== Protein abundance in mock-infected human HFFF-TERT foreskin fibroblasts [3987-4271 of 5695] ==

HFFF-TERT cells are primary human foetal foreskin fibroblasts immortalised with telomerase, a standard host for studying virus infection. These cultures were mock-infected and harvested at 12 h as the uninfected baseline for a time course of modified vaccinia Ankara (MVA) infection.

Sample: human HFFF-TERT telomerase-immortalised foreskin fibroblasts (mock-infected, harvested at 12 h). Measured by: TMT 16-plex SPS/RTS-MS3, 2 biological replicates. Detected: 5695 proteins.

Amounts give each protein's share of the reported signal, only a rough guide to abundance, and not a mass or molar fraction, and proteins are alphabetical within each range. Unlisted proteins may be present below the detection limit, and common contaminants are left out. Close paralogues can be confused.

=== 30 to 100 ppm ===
symbol,protein name
ACOX3,Peroxisomal acyl-coenzyme A oxidase 3
AK4,"Adenylate kinase 4, mitochondrial"
AKR1C3,Aldo-keto reductase family 1 member C3
ALG2,"Alpha-1,3/1,6-mannosyltransferase ALG2"
AP4E1,AP-4 complex subunit epsilon-1
ARMC8,Armadillo repeat-containing protein 8
ATM,Serine-protein kinase ATM
ATXN3,Ataxin-3
BCL10,B-cell lymphoma/leukemia 10
BLOC1S6,Biogenesis of lysosome-related organelles complex 1 subunit 6
C5orf22,UPF0489 protein C5orf22
CCDC92,Coiled-coil domain-containing protein 92
CCM2,Cerebral cavernous malformations 2 protein
CEPT1,Choline/ethanolaminephosphotransferase 1
CHMP2B,Charged multivesicular body protein 2b
CKAP2,Cytoskeleton-associated protein 2
CMTR2,Cap-specific mRNA (nucleoside-2'-O-)-methyltransferase 2
COPZ2,Coatomer subunit zeta-2
CPQ,Carboxypeptidase Q
CYC1,"Cytochrome c1, heme protein, mitochondrial"
DAPK3,Death-associated protein kinase 3
DCAF11,DDB1- and CUL4-associated factor 11
DCAF13,DDB1- and CUL4-associated factor 13
DNAJC6,Auxilin
DUS2,tRNA-dihydrouridine(20) synthase [NAD(P)+]-like
ELOA,Elongin-A
EXT2,Exostosin-2
FCHSD1,F-BAR and double SH3 domains protein 1
FIGNL1,Fidgetin-like protein 1
FMN2,Formin-2
FRMD6,FERM domain-containing protein 6
GPD1L,Glycerol-3-phosphate dehydrogenase 1-like protein
GUSB,Beta-glucuronidase
HPS5,BLOC-2 complex member HPS5
HUS1,Checkpoint protein HUS1
IFT56,Intraflagellar transport protein 56
IFT81,Intraflagellar transport protein 81 homolog
IREB2,Iron-responsive element-binding protein 2
ISOC2,Isochorismatase domain-containing protein 2
ITGA6,Integrin alpha-6
KIN,DNA/RNA-binding protein KIN17
LCMT1,Leucine carboxyl methyltransferase 1
LUC7L2,Putative RNA-binding protein Luc7-like 2
MAD2L1,Mitotic spindle assembly checkpoint protein MAD2A
MAP3K7,Mitogen-activated protein kinase kinase kinase 7
MAPRE2,Microtubule-associated protein RP/EB family member 2
MCUR1,Mitochondrial calcium uniporter regulator 1
MEMO1,Protein MEMO1
MRPS16,Small ribosomal subunit protein bS16m
MSI1,RNA-binding protein Musashi homolog 1
NAV1,Neuron navigator 1
NPM3,Nucleoplasmin-3
NSD3,Histone-lysine N-methyltransferase NSD3
ORC4,Origin recognition complex subunit 4
PCCA,"Propionyl-CoA carboxylase alpha chain, mitochondrial"
PHKB,Phosphorylase b kinase regulatory subunit beta
PLAU,Urokinase-type plasminogen activator
PLEKHF2,Pleckstrin homology domain-containing family F member 2
PRNP,Major prion protein
PTPRA,Receptor-type tyrosine-protein phosphatase alpha
RBCK1,RanBP-type and C3HC4-type zinc finger-containing protein 1
RBM15B,Putative RNA-binding protein 15B
SAMD4B,Protein Smaug homolog 2
SAP130,Histone deacetylase complex subunit SAP130
SGMS1,Phosphatidylcholine:ceramide cholinephosphotransferase 1
SGPP1,Sphingosine-1-phosphate phosphatase 1
SIRT6,NAD-dependent protein deacylase sirtuin-6
SLC7A1,High affinity cationic amino acid transporter 1
SPG21,Maspardin
SSH3,Protein phosphatase Slingshot homolog 3
STARD13,StAR-related lipid transfer protein 13
STON1,Stonin-1
SYNJ1,Synaptojanin-1
TACC3,Transforming acidic coiled-coil-containing protein 3
TBC1D9,TBC1 domain family member 9
TMEM97,Sigma intracellular receptor 2
TPRKB,EKC/KEOPS complex subunit TPRKB
TRADD,Tumor necrosis factor receptor type 1-associated DEATH domain protein
TRAF5,TNF receptor-associated factor 5
TRIM44,Tripartite motif-containing protein 44
TRPC4,Short transient receptor potential channel 4
TRUB1,Pseudouridylate synthase TRUB1
TYMS,Thymidylate synthase
UBE2G1,Ubiquitin-conjugating enzyme E2 G1
UNC119B,Protein unc-119 homolog B
UQCRH,"Cytochrome b-c1 complex subunit 6, mitochondrial"
VPS28,Vacuolar protein sorting-associated protein 28 homolog
WWC2,Protein WWC2
YES1,Tyrosine-protein kinase Yes
YJU2,Splicing factor YJU2
ZNF318,Zinc finger protein 318

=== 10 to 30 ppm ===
gene,name
AAGAB,Alpha- and gamma-adaptin-binding protein p34
AASS,"Alpha-aminoadipic semialdehyde synthase, mitochondrial"
ABCB10,"ATP-binding cassette sub-family B member 10, mitochondrial"
ABCB7,"Iron-sulfur clusters transporter ABCB7, mitochondrial"
ABI1,Abl interactor 1
ADIRF,Adipogenesis regulatory factor
ANKRD27,Ankyrin repeat domain-containing protein 27
ARID2,AT-rich interactive domain-containing protein 2
ASF1A,Histone chaperone ASF1A
ASPM,Abnormal spindle-like microcephaly-associated protein
ATP12A,Potassium-transporting ATPase alpha chain 2
ATP2C1,Calcium-transporting ATPase type 2C member 1
ATP5MJ,"ATP synthase F(0) complex subunit j, mitochondrial"
AVL9,Late secretory pathway protein AVL9 homolog
BCAR3,Breast cancer anti-estrogen resistance protein 3
BCAT2,"Branched-chain-amino-acid aminotransferase, mitochondrial"
BCKDHA,"2-oxoisovalerate dehydrogenase subunit alpha, mitochondrial"
BCL2L13,Bcl-2-like protein 13
BID,BH3-interacting domain death agonist
BOP1,Ribosome biogenesis protein BOP1
BRD2,Bromodomain-containing protein 2
BRMS1L,Breast cancer metastasis-suppressor 1-like protein
C11orf98,Uncharacterized protein C11orf98
C12orf57,Protein C10
C2orf49,Ashwin
CAMK1,Calcium/calmodulin-dependent protein kinase type 1
CAV2,Caveolin-2
CCN2,CCN family member 2
CCPG1,Cell cycle progression protein 1
CD276,CD276 antigen
CDKN2C,Cyclin-dependent kinase 4 inhibitor C
CENPH,Centromere protein H
CEP131,Centrosomal protein of 131 kDa
CHMP6,Charged multivesicular body protein 6
CKAP2L,Cytoskeleton-associated protein 2-like
CLN5,Bis(monoacylglycero)phosphate synthase CLN5
COX7C,"Cytochrome c oxidase subunit 7C, mitochondrial"
CPNE2,Copine-2
CTDSPL2,CTD small phosphatase-like protein 2
CWC15,Spliceosome-associated protein CWC15 homolog
DCTN5,Dynactin subunit 5
DUS3L,tRNA-dihydrouridine(47) synthase [NAD(P)(+)]-like
EARS2,"Nondiscriminating glutamyl-tRNA synthetase EARS2, mitochondrial"
EIPR1,EARP and GARP complex-interacting protein 1
ENY2,Transcription and mRNA export factor ENY2
ERBB4,Receptor tyrosine-protein kinase erbB-4
EXD2,Exonuclease 3'-5' domain-containing protein 2
EXOSC1,Exosome complex component CSL4
FADD,FAS-associated death domain protein
FBXO22,F-box only protein 22
FCGRT,IgG receptor FcRn large subunit p51
FHIP2B,FHF complex subunit HOOK-interacting protein 2B
FOXK2,Forkhead box protein K2
FYTTD1,UAP56-interacting factor
GALNT6,Polypeptide N-acetylgalactosaminyltransferase 6
GLMN,Glomulin
GMPR,GMP reductase 1
GPR180,Integral membrane protein GPR180
GRAMD2B,GRAM domain-containing protein 2B
GTPBP6,Putative GTP-binding protein 6
GUK1,Guanylate kinase
GXYLT1,Glucoside xylosyltransferase 1
H3-3A,Histone H3.3
HDAC5,Histone deacetylase 5
HEATR5A,HEAT repeat-containing protein 5A
HECTD3,E3 ubiquitin-protein ligase HECTD3
HIKESHI,Protein Hikeshi
HLA-C,"HLA class I histocompatibility antigen, C alpha chain"
IFT88,Intraflagellar transport protein 88 homolog
INCENP,Inner centromere protein
INTS7,Integrator complex subunit 7
IPO11,Importin-11
JUND,Transcription factor JunD
KCTD9,BTB/POZ domain-containing protein KCTD9
KHDC4,KH homology domain-containing protein 4
KIAA1143,Uncharacterized protein KIAA1143
KIDINS220,Kinase D-interacting substrate of 220 kDa
LARP1B,La-related protein 1B
LIMD1,LIM domain-containing protein 1
LRRC20,Leucine-rich repeat-containing protein 20
LSM1,U6 snRNA-associated Sm-like protein LSm1
LSM8,U6 snRNA-associated Sm-like protein LSm8
LTO1,Protein LTO1 homolog
MAK16,Protein MAK16 homolog
MAN1A1,"Mannosyl-oligosaccharide 1,2-alpha-mannosidase IA"
MAP2K4,Dual specificity mitogen-activated protein kinase kinase 4
MARCKSL1,MARCKS-related protein
MBD3,Methyl-CpG-binding domain protein 3
MCEE,"Methylmalonyl-CoA epimerase, mitochondrial"
MCM3AP,Germinal-center associated nuclear protein
MED29,Mediator of RNA polymerase II transcription subunit 29
MED6,Mediator of RNA polymerase II transcription subunit 6
METTL26,Methyltransferase-like 26
MGME1,Mitochondrial genome maintenance exonuclease 1
MIB1,E3 ubiquitin-protein ligase MIB1
MNAT1,CDK-activating kinase assembly factor MAT1
MPC2,Mitochondrial pyruvate carrier 2
MRM3,"rRNA methyltransferase 3, mitochondrial"
MRPL41,Large ribosomal subunit protein mL41
MRPS12,Small ribosomal subunit protein uS12m
MT-ATP6,ATP synthase F(0) complex subunit a
NAA16,"N-alpha-acetyltransferase 16, NatA auxiliary subunit"
NAB2,NGFI-A-binding protein 2
NAPB,Beta-soluble NSF attachment protein
NAPRT,Nicotinate phosphoribosyltransferase
NCAPH2,Condensin-2 complex subunit H2
NDUFAB1,"Acyl carrier protein, mitochondrial"
NDUFC2,NADH dehydrogenase [ubiquinone] 1 subunit C2
NDUFS7,"NADH dehydrogenase [ubiquinone] iron-sulfur protein 7, mitochondrial"
NGDN,Neuroguidin
NOL3,Nucleolar protein 3
NSMAF,Protein FAN
NSUN5,28S rRNA (cytosine-C(5))-methyltransferase
NUMB,Protein numb homolog
OS9,Protein OS-9
PAFAH1B2,Platelet-activating factor acetylhydrolase IB subunit alpha2
PALS2,Protein PALS2
PAN3,PAN2-PAN3 deadenylation complex subunit PAN3
PARP16,Protein mono-ADP-ribosyltransferase PARP16
PHF14,PHD finger protein 14
PHF3,PHD finger protein 3
PITHD1,PITH domain-containing protein 1
PKIG,cAMP-dependent protein kinase inhibitor gamma
POLE3,DNA polymerase epsilon subunit 3
POLR1B,DNA-directed RNA polymerase I subunit RPA2
PPFIBP2,Liprin-beta-2
PPP1R14B,Protein phosphatase 1 regulatory subunit 14B
PPP1R21,Protein phosphatase 1 regulatory subunit 21
PPP4C,Serine/threonine-protein phosphatase 4 catalytic subunit
PPP6R1,Serine/threonine-protein phosphatase 6 regulatory subunit 1
PRC1,Protein regulator of cytokinesis 1
PRIM2,DNA primase large subunit
PTPN2,Tyrosine-protein phosphatase non-receptor type 2
RABGAP1L,Rab GTPase-activating protein 1-like
RABGGTB,Geranylgeranyl transferase type-2 subunit beta
RABL6,Rab-like protein 6
RALBP1,RalA-binding protein 1
RALGPS2,Ras-specific guanine nucleotide-releasing factor RalGPS2
RASA4,Ras GTPase-activating protein 4
RBM45,RNA-binding protein 45
RBM5,RNA-binding protein 5
REL,Proto-oncogene c-Rel
RELB,Transcription factor RelB
RFLNB,Refilin-B
RIMOC1,RAB7A-interacting MON1-CCZ1 complex subunit 1
RIOX2,Ribosomal oxygenase 2
RIT1,GTP-binding protein Rit1
RNASEH2C,Ribonuclease H2 subunit C
RNF31,E3 ubiquitin-protein ligase RNF31
RPA2,Replication protein A 32 kDa subunit
RPP38,Ribonuclease P protein subunit p38
SCLY,Selenocysteine lyase
SIPA1,Signal-induced proliferation-associated protein 1
SIPA1L3,Signal-induced proliferation-associated 1-like protein 3
SKA1,SKA complex subunit 1
SLC16A3,Monocarboxylate transporter 4
SLC27A4,Long-chain fatty acid transport protein 4
SLC35B2,Adenosine 3'-phospho 5'-phosphosulfate transporter 1
SLC9A1,Sodium/hydrogen exchanger 1
SLU7,Pre-mRNA-splicing factor SLU7
SMAD2,Mothers against decapentaplegic homolog 2
SMG6,Telomerase-binding protein EST1A
SMN1,Survival motor neuron protein
SNX33,Sorting nexin-33
SPECC1,Cytospin-B
SSR3,Translocon-associated protein subunit gamma
STK17B,Serine/threonine-protein kinase 17B
STRN3,Striatin-3
SYNPO2,Synaptopodin-2
SYPL1,Synaptophysin-like protein 1
TAOK2,Serine/threonine-protein kinase TAO2
TDP1,Tyrosyl-DNA phosphodiesterase 1
THADA,tRNA (32-2'-O)-methyltransferase regulator THADA
TM9SF2,Transmembrane 9 superfamily member 2
TMCO3,Transmembrane and coiled-coil domain-containing protein 3
TMED1,Transmembrane emp24 domain-containing protein 1
TMEM11,"Transmembrane protein 11, mitochondrial"
TOX4,TOX high mobility group box family member 4
TRMT11,tRNA (guanine(10)-N(2))-methyltransferase TRMT11
TSC22D4,TSC22 domain family protein 4
TTC5,Tetratricopeptide repeat protein 5
UBA52,Ubiquitin-ribosomal protein eL40 fusion protein
UBE2D3,Ubiquitin-conjugating enzyme E2 D3
UBE2J1,Ubiquitin-conjugating enzyme E2 J1
USE1,Vesicle transport protein USE1
USP19,Ubiquitin carboxyl-terminal hydrolase 19
USP34,Ubiquitin carboxyl-terminal hydrolase 34
UTP3,Something about silencing protein 10
VPS25,Vacuolar protein-sorting-associated protein 25
WDR55,WD repeat-containing protein 55
WDR73,Integrator complex assembly factor WDR73
WNT5B,Protein Wnt-5b
WRN,Bifunctional 3'-5' exonuclease/ATP-dependent helicase WRN
ZNF593,Zinc finger protein 593